Arabidopsis thaliana XTH9 (Xyloglucan endotransglucosylase/hydrolase protein 9)

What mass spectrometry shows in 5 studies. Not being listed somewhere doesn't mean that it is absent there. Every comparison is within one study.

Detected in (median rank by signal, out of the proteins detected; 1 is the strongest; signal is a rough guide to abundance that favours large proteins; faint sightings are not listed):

- seedling | #4000 of 6400 (2 studies, 3700 to 4200)

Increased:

- Arabidopsis thaliana Col-0 plants; nitrogen starvation vs control with nitrogen: quantified only in nitrogen starvation (n=4)

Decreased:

- leaves of mature rosette of Arabidopsis thaliana; ciaf1-1 mutant vs wild type Col-0: 1.4× (n=2)
- seedlings of Arabidopsis thaliana Col-0; 150 mM NaCl for 2 days vs untreated, in Col-0: 1.9× (n=3)